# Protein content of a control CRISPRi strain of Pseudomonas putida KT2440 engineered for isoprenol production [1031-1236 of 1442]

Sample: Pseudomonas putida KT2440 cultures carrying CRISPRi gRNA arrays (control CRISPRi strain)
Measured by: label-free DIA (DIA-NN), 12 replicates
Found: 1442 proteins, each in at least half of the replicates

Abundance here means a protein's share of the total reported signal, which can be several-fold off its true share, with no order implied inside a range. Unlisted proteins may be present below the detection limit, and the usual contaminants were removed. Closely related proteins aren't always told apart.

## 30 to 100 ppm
Alginate biosynthesis transcriptional regulatory protein AlgB (algB); Transcriptional regulatory protein AlgQ (algQ); Phospho-2-dehydro-3-deoxyheptonate aldolase (aroH); N-succinylarginine dihydrolase (astB); Succinylglutamate desuccinylase (astE); Choline/carnitine/betaine transporter BetTC (betT-III); Choline / betaine / carnitine ABC transporter-substrate binding protein BetX (betX); DNA-binding transcriptional dual regulator (bolA); Aldehyde dehydrogenase (calB); Choline / betaine / carnitine ABC transporter-substrate binding protein (cbcX); Cytochrome c oxidase subunit, cbb3-type (ccoO-I); Protein phosphatase CheZ (cheZ); Multicopper oxidase (cumA); Cytochrome c-type biogenesis protein (cycH); Succinyl-diaminopimelate desuccinylase (dapE); 5-aminopentanamidase (davA).
ATP-dependent RNA helicase, specific for 23S rRNA (dbpA); dCTP deaminase (dcd); Deoxyuridine 5'-triphosphate nucleotidohydrolase (dut); Carboxylesterase 2 (estB); Ethanolamine ammonia-lyase large subunit (eutB); Ferredoxin 1 (fdxA); Flagellar basal-body rod protein FlgG (flgG); Flagellar hook-associated protein 1 (flgK); Flagellar motor switch protein FliM (fliM); Phosphofructokinase (fruK); Cell division ATP-binding protein FtsE (ftsE); Cell division protein FtsX (ftsX); Elongation factor G 2 (fusB); Tartronate semialdehyde reductase (glxR); Guanylate kinase (gmk); Guanine deaminase (guaD).
Histidine lysine / arginine / ornithine ABC transporter-ATP binding subunit (hisP); DNA-binding protein HU-alpha (hupA); Octanoyltransferase (lipB); Dihydrolipoyl dehydrogenase (lpd); Lipopolysaccharide export system protein LptC (lptC); UDP-3-O-acylglucosamine N-acyltransferase (lpxD); Methyl-accepting chemotaxis protein McpQ (mcpQ); HTH-type transcriptional regulator MetR (metR-I); Methionine biosynthesis protein MetW (metW); Phospholipid ABC transporter ATP-binding subunit (mlaF); Flagellar motor rotation protein (motA); Penicillin-binding protein 1A (mrcA); ATP-dependent lipid A-core flippase (msbA); Methylthioribose-1-phosphate isomerase (mtnA); NAD kinase (nadK); Beta-hexosaminidase (nagZ).
Phosphatase NudJ (nudJ); NADH-quinone oxidoreductase subunit M (nuoM); Histidine-specific outer membrane porin D (opdC); Glucans biosynthesis glucosyltransferase H (opgH); Medium chain aldehyde dehydrogenase (patD); Proline aminopeptidase P II (pepP); Proline iminopeptidase (pip); Putrescine-binding periplasmic protein (potF-IV); Phosphoenolpyruvate carboxylase (ppc); DUF883 domain-containing protein (PP_0085); Mce/MlaD domain-containing protein (PP_0140); Membrane fusion protein (MFP) family protein (PP_0166); Uncharacterized protein (PP_0182); Glutathione S-transferase (PP_0183); CBS domain-containing protein (PP_0202); Oxalate/formate antiporter (PP_0288).
Serine/threonine protein kinase (PP_0347); Lipoprotein (PP_0512); Arginine/agmatine antiporter (PP_0544); Conserved hypothetical TPR repeat protein (PP_0725); Peptidase M48 domain-containing protein (PP_0759); Sensor histidine kinase (PP_0769); Inner membrane protein AmpE (PP_0790); Methionine/glutamine aminotransferase (PP_0858); Glycine betaine/carnitine/choline ABC transporter, periplasmic binding protein (PP_0870); ATPase (PP_0919); DUF2288 domain-containing protein (PP_1142); 3-hydroxyisobutyrate dehydrogenase family protein (PP_1143); HIT domain-containing protein (PP_1207); Probable transcriptional regulatory protein PP_1214 (PP_1214); DUF945 domain-containing protein (PP_1230); Putative beta-barrel assembly-enhancing protease (PP_1232).
Glycine cleavage system transcriptional repressor (PP_1236); Small-conductance mechanosensitive channel (PP_1353); Methyl-accepting chemotaxis transducer (PP_1488); Lipoprotein (PP_1498); Bifunctional enzyme: sugar-phosphatase/mannitol-1-phosphate 5-dehydrogenase (PP_2052); Putative phosphoenolpyruvate synthase regulatory protein (PP_2081); Aerotaxis receptor (PP_2111); CheV-like chemotaxis protein (PP_2128); Uncharacterized protein (PP_2223); PNPLA domain-containing protein (PP_2305); Acyl-CoA thioesterase II (PP_2308); Terminase (PP_2309); UPF0502 protein PP_2442 (PP_2442); Hydrolase (PP_2678); Alcohol dehydrogenase, zinc-containing (PP_2827); Type VI secretion protein (PP_3100).
Exopolysaccharide transport protein (PP_3127); Exopolysaccharide biosynthesis/transport protein (PP_3128); Chaperone-associated ATPase (PP_3316); Acetyltransferase, GNAT family (PP_3406); Transcriptional regulator, LacI family (PP_3415); Transcriptional regulator, TetR family (PP_3527); DNA helicase-related protein (PP_3691); GAF domain-containing protein (PP_3705); Chemotaxis protein CheY (PP_3757); histidine kinase (PP_3758); ATP-binding protein (PP_3988); Lipoprotein (PP_4199); Solute-binding protein family 3/N-terminal domain-containing protein (PP_4200); Iron-sulfur cluster-binding protein (PP_4259); Nucleoside-specific outer membrane channel protein Tsx (PP_4293); Lipoprotein (PP_4319).
Flagellin FlaG (PP_4377); YebG family protein (PP_4616); Cyclic diguanosine monophosphate-binding protein (PP_4642); DUF748 domain-containing protein (PP_4704); Zinc finger/thioredoxin putative domain-containing protein (PP_4819); SPFH domain/Band 7 family protein (PP_4834); Histidine kinase (PP_4910); Peptidase, TldD/PmbA family (PP_4949); histidine kinase (PP_4988); Amino acid ABC transporter, permease protein (PP_5023); DUF924 domain-containing protein (PP_5039); dITP/XTP pyrophosphatase (PP_5100); Processin peptidase (PP_5112); DUF484 family protein (PP_5229); Long-chain acyl-CoA thioester hydrolase (PP_5331); Putative glucose-6-phosphate 1-epimerase (PP_5332).
Metal-binding protein (PP_5378); Beta-propeller fold lactonase family protein (PP_5392); SAM-dependent methyltransferase (PP_5469); Lipoprotein (PP_5710); Release factor glutamine methyltransferase (prmC); Phosphatidylserine decarboxylase proenzyme (psd); Phosphotransferase system enzyme IIA, regulation of potassium transport (ptsN); S-adenosylmethionine:tRNA ribosyltransferase-isomerase (queA); DNA-binding transcriptional repressor (rbsR); Ribosomal RNA large subunit methyltransferase J (rlmJ); Ribosome modulation factor (rmf); Ribonuclease 3 (rnc); Regulator of nucleotide diphosphokinase (rnk); Ribonuclease PH (rph); RNA polymerase sigma factor (rpoE); Ribosomal RNA small subunit methyltransferase C (rsmC).
Exonuclease SbcC (sbcC); Selenide, water dikinase (selD); Polyamine:pyruvate transaminase (spuC-II); NAD(P)-linked reductase (tas); Glycine oxidase (thiO); Trk system potassium uptake protein TrkA (trkA); tRNA-cytidine(32) 2-sulfurtransferase (ttcA); Probable efflux pump outer membrane protein TtgC (ttgC); Ubiquinone biosynthesis O-methyltransferase (ubiG); Urea ABC transporter (urtB); Exodeoxyribonuclease 7 small subunit (xseB); Osmoprotectant ABC transporter permease subunit (yehW); Microcin C transporter-periplasmic binding protein (yejA); Of ABC superfamily informational factor: ATP-binding components (yheS); Cell division protein ZapE (zapE).

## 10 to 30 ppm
Ureidoglycolate lyase (allA); aldehyde dehydrogenase (NAD(+)) (amaB); HTH-type transcriptional regulator BetI (betI); Phosphatidate cytidylyltransferase (cdsA); Dephospho-CoA kinase (coaE); NADPH-dependent curcumin/dihydrocurcumin reductase (curA); (S)-2-haloacid dehalogenase (had); Maleylacetoacetate isomerase (hmgC); Histidine utilization repressor (hutC); Cell shape-determining protein MreC (mreC); UDP-N-acetylglucosamine--N-acetylmuramyl-(pentapeptide) pyrophosphoryl-undecaprenol N-acetylglucosamine transferase (murG); K(+)/H(+) antiporter NhaP2 (nhaP2); Aminopyrimidine aminohydrolase (pet); Probable Fe(2+)-trafficking protein (PP_0285).
NAD(P)-binding domain-containing protein (PP_0550); histidine kinase (PP_1013); ABC transporter, ATP-binding protein (PP_1078); Cold-shock protein (PP_1209); Nucleoprotein/polynucleotide-associated enzyme (PP_1658); histidine kinase (PP_1695); Lipopolysaccharide ABC export system, ATP-binding protein (PP_1779); DUF4214 domain-containing protein (PP_1794); TULIP family P47-like protein (PP_2006); Peptidoglycan-binding protein CsiV (PP_2147); SGNH/GDSL hydrolase family protein (PP_2387); Oxidoreductase, short chain dehydrogenase/reductase family (PP_2794); Glycosyl transferase, group 2 family protein (PP_3140); DUF3313 domain-containing protein (PP_3145).
ATP-grasp fold RimK-type domain-containing protein (PP_3706); TetR family transcriptional regulator (PP_4295); Peptidyl-prolyl cis-trans isomerase (PP_4313); Flagellar motor rotation protein (PP_4336); Peptidase (PP_4583); Aminotransferase (PP_4692); Alcohol dehydrogenase, zinc-containing (PP_4760); Lipoprotein (PP_4961); DUF4145 domain-containing protein (PP_5483); Riboflavin biosynthesis protein RibD (ribD); Riboflavin biosynthesis protein (ribF); Holliday junction branch migration complex subunit RuvA (ruvA); Exodeoxyribonuclease I (sbcB); Trans-aconitate methyltransferase (tam).
Acyl-CoA thioesterase II (tesB); Exodeoxyribonuclease III / apurinic/apyrimidinic endodeoxyribonuclease VI (xthA); Alpha-2-macroglobulin (yfhM); Amino acid ABC transporter-permease subunit (yhdX); Zinc metalloprotease (ypfJ).